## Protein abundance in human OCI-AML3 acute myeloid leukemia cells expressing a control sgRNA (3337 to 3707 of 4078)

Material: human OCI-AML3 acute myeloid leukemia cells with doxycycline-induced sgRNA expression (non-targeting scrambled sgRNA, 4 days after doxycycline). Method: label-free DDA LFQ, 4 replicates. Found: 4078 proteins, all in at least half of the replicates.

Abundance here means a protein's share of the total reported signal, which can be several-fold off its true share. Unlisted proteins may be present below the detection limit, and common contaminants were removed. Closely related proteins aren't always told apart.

SFSWAP (Splicing factor, suppressor of white-apricot homolog): 18 ppm; OGA (Protein O-GlcNAcase): 18 ppm; PCYOX1 (Prenylcysteine oxidase 1): 18 ppm; INTS9 (Integrator complex subunit 9): 18 ppm; ARID2 (AT-rich interactive domain-containing protein 2): 18 ppm; EVL (Ena/VASP-like protein): 18 ppm; ECD (Protein ecdysoneless homolog): 18 ppm; PSMG3 (Proteasome assembly chaperone 3): 18 ppm; SHPK (Sedoheptulokinase): 18 ppm, detected in 3 of 4; CNOT7 (CCR4-NOT transcription complex subunit 7): 18 ppm; PTCD1 (Pentatricopeptide repeat-containing protein 1, mitochondrial): 18 ppm; DERA (Deoxyribose-phosphate aldolase): 18 ppm; RBPJ (Recombining binding protein suppressor of hairless): 18 ppm.
ISYNA1 (Inositol-3-phosphate synthase 1): 18 ppm; ACP2 (Lysosomal acid phosphatase): 18 ppm, detected in 3 of 4; RABL3 (Rab-like protein 3): 18 ppm; FKBP5 (Peptidyl-prolyl cis-trans isomerase FKBP5): 18 ppm; RIOK1 (Serine/threonine-protein kinase RIO1): 18 ppm; NUCB1 (Nucleobindin-1): 18 ppm; REPS1 (RalBP1-associated Eps domain-containing protein 1): 18 ppm; XPNPEP3 (Xaa-Pro aminopeptidase 3): 18 ppm; CRAT (Carnitine O-acetyltransferase): 18 ppm; SARS2 (Serine--tRNA ligase, mitochondrial): 18 ppm; CHEK2 (Serine/threonine-protein kinase Chk2): 18 ppm; RELCH (RAB11-binding protein RELCH): 18 ppm; MAU2 (MAU2 chromatid cohesion factor homolog): 18 ppm.
ZNF330 (Zinc finger protein 330): 18 ppm; XRN1 (5'-3' exoribonuclease 1): 18 ppm; ANAPC5 (Anaphase-promoting complex subunit 5): 18 ppm; LRPAP1 (Alpha-2-macroglobulin receptor-associated protein): 18 ppm; PPP1R11 (E3 ubiquitin-protein ligase PPP1R11): 18 ppm; OSBPL9 (Oxysterol-binding protein-related protein 9): 18 ppm; MAP2K4 (Dual specificity mitogen-activated protein kinase kinase 4): 18 ppm; UQCC1 (Ubiquinol-cytochrome c reductase complex assembly factor 1): 18 ppm; CKB (Creatine kinase B-type): 18 ppm; RPF1 (Ribosome production factor 1): 18 ppm; FHL3 (Four and a half LIM domains protein 3): 18 ppm; POU2F1 (POU domain, class 2, transcription factor 1): 18 ppm; DOCK7 (Dedicator of cytokinesis protein 7): 18 ppm.
PCF11 (Pre-mRNA cleavage complex 2 protein Pcf11): 18 ppm; GNB1L (Guanine nucleotide-binding protein subunit beta-like protein 1): 18 ppm; TGS1 (Trimethylguanosine synthase): 18 ppm; PDXP (Chronophin): 18 ppm; ERCC3 (General transcription and DNA repair factor IIH helicase/translocase subunit XPB): 18 ppm; RICTOR (Rapamycin-insensitive companion of mTOR): 18 ppm; TUBA4A (Tubulin alpha-4A chain): 18 ppm; EVI2B (Protein EVI2B): 18 ppm; MED23 (Mediator of RNA polymerase II transcription subunit 23): 18 ppm; SUZ12 (Polycomb protein SUZ12): 18 ppm; ANAPC4 (Anaphase-promoting complex subunit 4): 18 ppm; ERBIN (Erbin): 18 ppm; POLRMT (DNA-directed RNA polymerase, mitochondrial): 18 ppm.
MRPS24 (Small ribosomal subunit protein uS3m): 18 ppm, detected in 3 of 4; ARL3 (ADP-ribosylation factor-like protein 3): 18 ppm; GNA11 (Guanine nucleotide-binding protein subunit alpha-11): 18 ppm; POGLUT3 (Protein O-glucosyltransferase 3): 18 ppm; PEX19 (Peroxisomal biogenesis factor 19): 18 ppm; UBR1 (E3 ubiquitin-protein ligase UBR1): 18 ppm; RWDD1 (RWD domain-containing protein 1): 18 ppm; CTPS2 (CTP synthase 2): 18 ppm; TRAPPC5 (Trafficking protein particle complex subunit 5): 17 ppm; FAR1 (Fatty acyl-CoA reductase 1): 17 ppm; SYNE3 (Nesprin-3): 17 ppm; GGA3 (ADP-ribosylation factor-binding protein GGA3): 17 ppm; ACSF3 (Malonate--CoA ligase ACSF3, mitochondrial): 17 ppm.
DPH5 (Diphthine methyl ester synthase): 17 ppm, detected in 3 of 4; DAXX (Death domain-associated protein 6): 17 ppm; ORC5 (Origin recognition complex subunit 5): 17 ppm; RANBP9 (Ran-binding protein 9): 17 ppm; PCBD1 (Pterin-4-alpha-carbinolamine dehydratase): 17 ppm; NACC1 (Nucleus accumbens-associated protein 1): 17 ppm; SYPL1 (Synaptophysin-like protein 1): 17 ppm, detected in 2 of 4; SLC12A9 (Solute carrier family 12 member 9): 17 ppm; ALDH4A1 (Delta-1-pyrroline-5-carboxylate dehydrogenase, mitochondrial): 17 ppm; INPP1 (Inositol polyphosphate 1-phosphatase): 17 ppm, detected in 3 of 4; CNOT11 (CCR4-NOT transcription complex subunit 11): 17 ppm; TIMM29 (Mitochondrial import inner membrane translocase subunit Tim29): 17 ppm; PHAX (Phosphorylated adapter RNA export protein): 17 ppm.
QTRT2 (Queuine tRNA-ribosyltransferase accessory subunit 2): 17 ppm; VPS26C (Vacuolar protein sorting-associated protein 26C): 17 ppm; MRPL34 (Large ribosomal subunit protein bL34m): 17 ppm; PLCG2 (1-phosphatidylinositol 4,5-bisphosphate phosphodiesterase gamma-2): 17 ppm; GSK3A (Glycogen synthase kinase-3 alpha): 17 ppm; ZWILCH (Protein zwilch homolog): 17 ppm; NDC1 (Nucleoporin NDC1): 17 ppm; CEP43 (Centrosomal protein 43): 17 ppm; DGCR8 (Microprocessor complex subunit DGCR8): 17 ppm, detected in 3 of 4; KAT7 (Histone acetyltransferase KAT7): 17 ppm; NT5DC2 (5'-nucleotidase domain-containing protein 2): 17 ppm; RSF1 (Remodeling and spacing factor 1): 17 ppm; STX4 (Syntaxin-4): 17 ppm.
TBK1 (Serine/threonine-protein kinase TBK1): 17 ppm; GNPDA2 (Glucosamine-6-phosphate deaminase 2): 17 ppm, detected in 3 of 4; LRRFIP2 (Leucine-rich repeat flightless-interacting protein 2): 17 ppm; HECTD1 (E3 ubiquitin-protein ligase HECTD1): 17 ppm; UBE4A (Ubiquitin conjugation factor E4 A): 17 ppm; CHMP6 (Charged multivesicular body protein 6): 17 ppm, detected in 2 of 4; MT-ND4 (NADH-ubiquinone oxidoreductase chain 4): 17 ppm; FASTKD5 (FAST kinase domain-containing protein 5, mitochondrial): 17 ppm; PSME4 (Proteasome activator complex subunit 4): 17 ppm; CNOT10 (CCR4-NOT transcription complex subunit 10): 17 ppm; BABAM1 (BRISC and BRCA1-A complex member 1): 17 ppm; VPS33A (Vacuolar protein sorting-associated protein 33A): 17 ppm; AFG2A (ATPase family gene 2 protein homolog A): 17 ppm.
CDC27 (Cell division cycle protein 27 homolog): 17 ppm; UFSP2 (Ufm1-specific protease 2): 17 ppm; GATD1 (Glutamine amidotransferase-like class 1 domain-containing protein 1): 17 ppm, detected in 3 of 4; SPRY4 (Protein sprouty homolog 4): 17 ppm; MMP14 (Matrix metalloproteinase-14): 17 ppm; SUPT4H1 (Transcription elongation factor SPT4): 17 ppm; POM121C/POM121 (Nuclear envelope pore membrane protein POM 121C): 17 ppm; MED8 (Mediator of RNA polymerase II transcription subunit 8): 17 ppm, detected in 3 of 4; SH3GLB2 (Endophilin-B2): 17 ppm; USP3 (Ubiquitin carboxyl-terminal hydrolase 3): 17 ppm; TLE3 (Transducin-like enhancer protein 3): 17 ppm; TBC1D23 (TBC1 domain family member 23): 17 ppm; RMND5A (E3 ubiquitin-protein transferase RMND5A): 17 ppm.
MCEMP1 (Mast cell-expressed membrane protein 1): 17 ppm; PINX1 (PIN2/TERF1-interacting telomerase inhibitor 1): 17 ppm; MICU1 (Calcium uptake protein 1, mitochondrial): 17 ppm; SCYL2 (SCY1-like protein 2): 17 ppm; PAAF1 (Proteasomal ATPase-associated factor 1): 17 ppm; UBE2J1 (Ubiquitin-conjugating enzyme E2 J1): 16 ppm; VPS11 (Vacuolar protein sorting-associated protein 11 homolog): 16 ppm; GTF2H2C/GTF2H2 (General transcription factor IIH subunit 2-like protein): 16 ppm; ATP6V0A2 (V-type proton ATPase 116 kDa subunit a 2): 16 ppm; SP1 (Transcription factor Sp1): 16 ppm, detected in 2 of 4; TOMM7 (Mitochondrial import receptor subunit TOM7 homolog): 16 ppm, detected in 2 of 4; ARFGAP3 (ADP-ribosylation factor GTPase-activating protein 3): 16 ppm; NXT1 (NTF2-related export protein 1): 16 ppm, detected in 3 of 4.
OXSM (3-oxoacyl-[acyl-carrier-protein] synthase, mitochondrial): 16 ppm; NT5DC1 (5'-nucleotidase domain-containing protein 1): 16 ppm; PCYT1A (Choline-phosphate cytidylyltransferase A): 16 ppm, detected in 3 of 4; DGAT1 (Diacylglycerol O-acyltransferase 1): 16 ppm; RRAGC/RRAGD (Ras-related GTP-binding protein C): 16 ppm; URB2 (Unhealthy ribosome biogenesis protein 2 homolog): 16 ppm; DDX51 (ATP-dependent RNA helicase DDX51): 16 ppm, detected in 3 of 4; STRN3 (Striatin-3): 16 ppm; NADSYN1 (Glutamine-dependent NAD(+) synthetase): 16 ppm; CD2AP (CD2-associated protein): 16 ppm; SGTB (Small glutamine-rich tetratricopeptide repeat-containing protein beta): 16 ppm; EML2 (Echinoderm microtubule-associated protein-like 2): 16 ppm; LIMD1 (LIM domain-containing protein 1): 16 ppm.
ITSN2 (Intersectin-2): 16 ppm, detected in 3 of 4; KIF14 (Kinesin-like protein KIF14): 16 ppm; DERPC (Decreased expression in renal and prostate cancer protein): 16 ppm; BCS1L (Mitochondrial chaperone BCS1): 16 ppm; TASOR (Protein TASOR): 16 ppm; CDC34 (Ubiquitin-conjugating enzyme E2 R1): 16 ppm; MLST8 (Target of rapamycin complex subunit LST8): 16 ppm; TOR1A (Torsin-1A): 16 ppm; RNASEL (2-5A-dependent ribonuclease): 16 ppm; SPOUT1 (28S rRNA (uridine-N(3))-methyltransferase): 16 ppm, detected in 3 of 4; PLXNB2 (Plexin-B2): 16 ppm; MTIF2 (Translation initiation factor IF-2, mitochondrial): 16 ppm; CLCN7 (H(+)/Cl(-) exchange transporter 7): 16 ppm.
UGDH (UDP-glucose 6-dehydrogenase): 16 ppm; MED14 (Mediator of RNA polymerase II transcription subunit 14): 16 ppm; MADD (MAP kinase-activating death domain protein): 16 ppm; CBLL1 (E3 ubiquitin-protein ligase Hakai): 16 ppm, detected in 3 of 4; TRMT61A (tRNA (adenine(58)-N(1))-methyltransferase catalytic subunit TRMT61A): 16 ppm, detected in 3 of 4; TDP1 (Tyrosyl-DNA phosphodiesterase 1): 16 ppm; BAG3 (BAG family molecular chaperone regulator 3): 16 ppm; VPS53 (Vacuolar protein sorting-associated protein 53 homolog): 16 ppm; NHLRC2 (NHL repeat-containing protein 2): 16 ppm; STRIP1 (Striatin-interacting protein 1): 16 ppm; IRGQ (Immunity-related GTPase family Q protein): 16 ppm; TOE1 (Target of EGR1 protein 1): 16 ppm; DNAJC17 (DnaJ homolog subfamily C member 17): 16 ppm.
GMPPB (Mannose-1-phosphate guanylyltransferase catalytic subunit beta): 16 ppm; TFCP2 (Alpha-globin transcription factor CP2): 16 ppm, detected in 2 of 4; WDR89 (WD repeat-containing protein 89): 16 ppm; CD163 (Scavenger receptor cysteine-rich type 1 protein M130): 16 ppm; STX8 (Syntaxin-8): 16 ppm; PTPRJ (Receptor-type tyrosine-protein phosphatase eta): 16 ppm; ARMH3 (Armadillo-like helical domain-containing protein 3): 16 ppm; TRMT1 (tRNA (guanine(26)-N(2))-dimethyltransferase): 16 ppm; SPEN (Msx2-interacting protein): 16 ppm; MED16 (Mediator of RNA polymerase II transcription subunit 16): 16 ppm, detected in 3 of 4; LACTB (Serine beta-lactamase-like protein LACTB, mitochondrial): 16 ppm; LEMD3 (Inner nuclear membrane protein Man1): 16 ppm; MMTAG2 (Multiple myeloma tumor-associated protein 2): 16 ppm.
TMEM209 (Transmembrane protein 209): 16 ppm; TTC9C (Tetratricopeptide repeat protein 9C): 16 ppm; SLC25A17 (Peroxisomal membrane protein PMP34): 16 ppm; RBM7 (RNA-binding protein 7): 16 ppm; TRAPPC2/TRAPPC2B (Trafficking protein particle complex subunit 2): 16 ppm, detected in 3 of 4; RDH14 (Retinol dehydrogenase 14): 16 ppm; LRRC57 (Leucine-rich repeat-containing protein 57): 16 ppm; POLA1 (DNA polymerase alpha catalytic subunit): 16 ppm; PARL (Presenilin-associated rhomboid-like protein, mitochondrial): 16 ppm, detected in 3 of 4; DHRS7 (Dehydrogenase/reductase SDR family member 7): 16 ppm; TAB1 (TGF-beta-activated kinase 1 and MAP3K7-binding protein 1): 16 ppm, detected in 3 of 4; MT-ND5 (NADH-ubiquinone oxidoreductase chain 5): 16 ppm, detected in 2 of 4; TESC (Calcineurin B homologous protein 3): 15 ppm.
MMUT (Methylmalonyl-CoA mutase, mitochondrial): 15 ppm, detected in 3 of 4; PPP2R5C (Serine/threonine-protein phosphatase 2A 56 kDa regulatory subunit gamma isoform): 15 ppm; PTP4A2/PTP4A1 (Protein tyrosine phosphatase type IVA 2): 15 ppm; TTC27 (Tetratricopeptide repeat protein 27): 15 ppm; CPNE2 (Copine-2): 15 ppm; UBL4A (Ubiquitin-like protein 4A): 15 ppm, detected in 2 of 4; ANKRD13D (Ankyrin repeat domain-containing protein 13D): 15 ppm; ELP6 (Elongator complex protein 6): 15 ppm; FNTB (Protein farnesyltransferase subunit beta): 15 ppm, detected in 3 of 4; MBLAC2 (Acyl-coenzyme A thioesterase MBLAC2): 15 ppm; POLR3D (DNA-directed RNA polymerase III subunit RPC4): 15 ppm; LY75 (Lymphocyte antigen 75): 15 ppm; PRORP (Mitochondrial ribonuclease P catalytic subunit): 15 ppm.
LTN1 (E3 ubiquitin-protein ligase listerin): 15 ppm; C8orf33 (UPF0488 protein C8orf33): 15 ppm; BCKDK (Branched-chain alpha-ketoacid dehydrogenase kinase): 15 ppm; SLC25A15 (Mitochondrial ornithine transporter 1): 15 ppm; HSPA13 (Heat shock 70 kDa protein 13): 15 ppm; METTL16 (RNA N(6)-adenosine-methyltransferase METTL16): 15 ppm; MRPL40 (Large ribosomal subunit protein mL40): 15 ppm; CDS2 (Phosphatidate cytidylyltransferase 2): 15 ppm, detected in 2 of 4; MLLT1 (Protein ENL): 15 ppm, detected in 3 of 4; UPF3B (Regulator of nonsense transcripts 3B): 15 ppm; ODR4 (Protein odr-4 homolog): 15 ppm; TTC38 (Tetratricopeptide repeat protein 38): 15 ppm; PIP4K2B (Phosphatidylinositol 5-phosphate 4-kinase type-2 beta): 15 ppm.
ELF1 (ETS-related transcription factor Elf-1): 15 ppm; ARHGEF18 (Rho guanine nucleotide exchange factor 18): 15 ppm; ABT1 (Activator of basal transcription 1): 15 ppm; B3GAT3 (Galactosylgalactosylxylosylprotein 3-beta-glucuronosyltransferase 3): 15 ppm; FERMT1 (Fermitin family homolog 1): 15 ppm; MCU (Calcium uniporter protein, mitochondrial): 15 ppm; PPIP5K2 (Inositol hexakisphosphate and diphosphoinositol-pentakisphosphate kinase 2): 15 ppm; LIN7C/LIN7A (Protein lin-7 homolog C): 15 ppm, detected in 2 of 4; SMARCA2 (SWI/SNF-related matrix-associated actin-dependent regulator of chromatin subfamily A member 2): 15 ppm; PANK4 (4'-phosphopantetheine phosphatase): 15 ppm; BECN1 (Beclin-1): 15 ppm; MEN1 (Menin): 15 ppm, detected in 3 of 4; PREPL (Prolyl endopeptidase-like): 15 ppm.
HIGD1A/HIGD1C (HIG1 domain family member 1A, mitochondrial): 15 ppm, detected in 2 of 4; IMP4 (U3 small nucleolar ribonucleoprotein protein IMP4): 15 ppm; NAAA (N-acylethanolamine-hydrolyzing acid amidase): 15 ppm; EZH2 (Histone-lysine N-methyltransferase EZH2): 15 ppm; METTL14 (N(6)-adenosine-methyltransferase non-catalytic subunit METTL14): 15 ppm, detected in 3 of 4; NPC1 (NPC intracellular cholesterol transporter 1): 15 ppm; VPS18 (Vacuolar protein sorting-associated protein 18 homolog): 15 ppm; HERC4 (Probable E3 ubiquitin-protein ligase HERC4): 15 ppm; POP4 (Ribonuclease P protein subunit p29): 15 ppm; PLOD1 (Procollagen-lysine,2-oxoglutarate 5-dioxygenase 1): 15 ppm; UXS1 (UDP-glucuronic acid decarboxylase 1): 15 ppm; KNOP1 (Lysine-rich nucleolar protein 1): 15 ppm, detected in 3 of 4; ALDH16A1 (Aldehyde dehydrogenase family 16 member A1): 15 ppm, detected in 3 of 4.
EXOC3 (Exocyst complex component 3): 15 ppm; TEX264 (Testis-expressed protein 264): 15 ppm, detected in 3 of 4; CEP97 (Centrosomal protein of 97 kDa): 15 ppm; PTPN23 (Tyrosine-protein phosphatase non-receptor type 23): 15 ppm; STRN4 (Striatin-4): 15 ppm; NT5C3A (Cytosolic 5'-nucleotidase 3A): 15 ppm, detected in 3 of 4; TXNIP (Thioredoxin-interacting protein): 15 ppm; MRPL10 (Large ribosomal subunit protein uL10m): 15 ppm, detected in 2 of 4; CMAS (N-acylneuraminate cytidylyltransferase): 15 ppm, detected in 3 of 4; PGM3 (Phosphoacetylglucosamine mutase): 15 ppm, detected in 3 of 4; LYST (Lysosomal-trafficking regulator): 15 ppm; FOCAD (Focadhesin): 15 ppm; STAG1 (Cohesin subunit SA-1): 15 ppm.
ZC3H7A (Zinc finger CCCH domain-containing protein 7A): 15 ppm; HEATR6 (HEAT repeat-containing protein 6): 14 ppm; RFX1 (MHC class II regulatory factor RFX1): 14 ppm, detected in 3 of 4; NPEPL1 (Probable aminopeptidase NPEPL1): 14 ppm, detected in 3 of 4; MAPK8/MAPK10 (Mitogen-activated protein kinase 8): 14 ppm; MT-ND1 (NADH-ubiquinone oxidoreductase chain 1): 14 ppm; ACYP1 (Acylphosphatase-1): 14 ppm; PI4K2A (Phosphatidylinositol 4-kinase type 2-alpha): 14 ppm; PEF1 (Peflin): 14 ppm; ASMTL (Probable bifunctional dTTP/UTP pyrophosphatase/methyltransferase protein): 14 ppm; MTFP1 (Mitochondrial fission process protein 1): 14 ppm, detected in 3 of 4; ZNF281 (Zinc finger protein 281): 14 ppm; TMEM11 (Transmembrane protein 11, mitochondrial): 14 ppm, detected in 3 of 4.
CHST11 (Carbohydrate sulfotransferase 11): 14 ppm, detected in 3 of 4; BAG5 (BAG family molecular chaperone regulator 5): 14 ppm, detected in 3 of 4; UBE2R2 (Ubiquitin-conjugating enzyme E2 R2): 14 ppm, detected in 2 of 4; IRF5 (Interferon regulatory factor 5): 14 ppm; TAF10 (Transcription initiation factor TFIID subunit 10): 14 ppm, detected in 3 of 4; GGA2 (ADP-ribosylation factor-binding protein GGA2): 14 ppm, detected in 3 of 4; MRGBP (MRG/MORF4L-binding protein): 14 ppm; BRD3 (Bromodomain-containing protein 3): 14 ppm, detected in 3 of 4; NCAPG2 (Condensin-2 complex subunit G2): 14 ppm; INTS8 (Integrator complex subunit 8): 14 ppm; EHBP1L1 (EH domain-binding protein 1-like protein 1): 14 ppm; CHD2 (Chromodomain-helicase-DNA-binding protein 2): 14 ppm; TMEM41B (Transmembrane protein 41B): 14 ppm, detected in 3 of 4.
SLC39A10 (Zinc transporter ZIP10): 14 ppm, detected in 3 of 4; PNKP (Bifunctional polynucleotide phosphatase/kinase): 14 ppm; RNF138 (E3 ubiquitin-protein ligase RNF138): 14 ppm; GHITM (Growth hormone-inducible transmembrane protein): 14 ppm, detected in 2 of 4; CPM (Carboxypeptidase M): 14 ppm; GTPBP10 (GTP-binding protein 10): 14 ppm; GEMIN8 (Gem-associated protein 8): 14 ppm, detected in 3 of 4; COMMD10 (COMM domain-containing protein 10): 14 ppm; ART3 (Ecto-ADP-ribosyltransferase 3): 14 ppm, detected in 3 of 4; ETHE1 (Persulfide dioxygenase ETHE1, mitochondrial): 14 ppm; MAP3K20 (Mitogen-activated protein kinase kinase kinase 20): 14 ppm; MARK2 (Serine/threonine-protein kinase MARK2): 14 ppm, detected in 3 of 4; ATE1 (Arginyl-tRNA--protein transferase 1): 14 ppm, detected in 3 of 4.
HDAC3 (Histone deacetylase 3): 14 ppm; INTS1 (Integrator complex subunit 1): 14 ppm; ELP5 (Elongator complex protein 5): 14 ppm; SUGP1 (SURP and G-patch domain-containing protein 1): 14 ppm; PSAP (Prosaposin): 14 ppm, detected in 2 of 4; SLC35B2 (Adenosine 3'-phospho 5'-phosphosulfate transporter 1): 14 ppm; TACC1 (Transforming acidic coiled-coil-containing protein 1): 14 ppm; ATG5 (Autophagy protein 5): 14 ppm; PLCG1 (1-phosphatidylinositol 4,5-bisphosphate phosphodiesterase gamma-1): 14 ppm; GOLIM4 (Golgi integral membrane protein 4): 14 ppm; LDHC (L-lactate dehydrogenase C chain): 14 ppm; CUX1 (Homeobox protein cut-like 1): 14 ppm; CHEK1 (Serine/threonine-protein kinase Chk1): 14 ppm.
PDK1 ([Pyruvate dehydrogenase (acetyl-transferring)] kinase isozyme 1, mitochondrial): 14 ppm; ATP5PF (ATP synthase peripheral stalk subunit F6, mitochondrial): 14 ppm, detected in 2 of 4; QSOX2 (Sulfhydryl oxidase 2): 14 ppm; NDUFAF3 (NADH dehydrogenase [ubiquinone] 1 alpha subcomplex assembly factor 3): 14 ppm; WDR37 (WD repeat-containing protein 37): 14 ppm; MED20 (Mediator of RNA polymerase II transcription subunit 20): 14 ppm; RABGEF1 (Rab5 GDP/GTP exchange factor): 14 ppm; OTUD4 (OTU domain-containing protein 4): 14 ppm; FKBP7 (Peptidyl-prolyl cis-trans isomerase FKBP7): 14 ppm, detected in 3 of 4; CCM2 (Cerebral cavernous malformations 2 protein): 13 ppm; UTP25 (U3 small nucleolar RNA-associated protein 25 homolog): 13 ppm; SLC30A1 (Proton-coupled zinc antiporter SLC30A1): 13 ppm, detected in 3 of 4; PHF3 (PHD finger protein 3): 13 ppm.
DLGAP4 (Disks large-associated protein 4): 13 ppm; ATP11A (Phospholipid-transporting ATPase IH): 13 ppm; DAGLB (Diacylglycerol lipase-beta): 13 ppm; ZKSCAN1 (Zinc finger protein with KRAB and SCAN domains 1): 13 ppm, detected in 3 of 4; EHMT2 (Histone-lysine N-methyltransferase EHMT2): 13 ppm; GFM2 (Ribosome-releasing factor 2, mitochondrial): 13 ppm; VIPAS39 (Spermatogenesis-defective protein 39 homolog): 13 ppm; KIAA2013 (Uncharacterized protein KIAA2013): 13 ppm, detected in 3 of 4; UNC119B (Protein unc-119 homolog B): 13 ppm, detected in 3 of 4; TFDP1 (Transcription factor Dp-1): 13 ppm; STX16 (Syntaxin-16): 13 ppm; ABHD16A (Phosphatidylserine lipase ABHD16A): 13 ppm, detected in 3 of 4; MCRIP2 (MAPK regulated corepressor interacting protein 2): 13 ppm, detected in 2 of 4.
MPP1 (55 kDa erythrocyte membrane protein): 13 ppm; SCAF1 (Splicing factor, arginine/serine-rich 19): 13 ppm, detected in 3 of 4; SMYD3 (Histone-lysine N-methyltransferase SMYD3): 13 ppm; GOT1 (Aspartate aminotransferase, cytoplasmic): 13 ppm; EXOC1 (Exocyst complex component 1): 13 ppm, detected in 3 of 4; RABGAP1L (Rab GTPase-activating protein 1-like): 13 ppm; MYO6 (Unconventional myosin-VI): 13 ppm; PRIM2 (DNA primase large subunit): 13 ppm; PHYH (Phytanoyl-CoA dioxygenase, peroxisomal): 13 ppm, detected in 3 of 4; ORC3 (Origin recognition complex subunit 3): 13 ppm; CDK13 (Cyclin-dependent kinase 13): 13 ppm; VAC14 (Protein VAC14 homolog): 13 ppm, detected in 3 of 4; IRS2 (Insulin receptor substrate 2): 13 ppm.
EPB41 (Protein 4.1): 13 ppm, detected in 3 of 4; ADGRE2 (Adhesion G protein-coupled receptor E2): 13 ppm; RAPGEF6 (Rap guanine nucleotide exchange factor 6): 13 ppm; IKBKB (Inhibitor of nuclear factor kappa-B kinase subunit beta): 13 ppm; TERF2 (Telomeric repeat-binding factor 2): 13 ppm; CKS2 (Cyclin-dependent kinases regulatory subunit 2): 13 ppm; ECSIT (Evolutionarily conserved signaling intermediate in Toll pathway, mitochondrial): 13 ppm, detected in 3 of 4; RING1 (E3 ubiquitin-protein ligase RING1): 13 ppm; TIMM17A (Mitochondrial import inner membrane translocase subunit Tim17-A): 13 ppm, detected in 2 of 4; AURKB (Aurora kinase B): 13 ppm, detected in 3 of 4; LSG1 (Large subunit GTPase 1 homolog): 13 ppm; MDP1 (Magnesium-dependent phosphatase 1): 13 ppm; SQLE (Squalene monooxygenase): 13 ppm.
TBC1D24 (TBC1 domain family member 24): 13 ppm; CDC16 (Cell division cycle protein 16 homolog): 13 ppm; NDUFA7 (NADH dehydrogenase [ubiquinone] 1 alpha subcomplex subunit 7): 13 ppm; AGAP3 (Arf-GAP with GTPase, ANK repeat and PH domain-containing protein 3): 13 ppm; KIF22 (Kinesin-like protein KIF22): 13 ppm; NOL8 (Nucleolar protein 8): 13 ppm, detected in 3 of 4; RACGAP1 (Rac GTPase-activating protein 1): 13 ppm.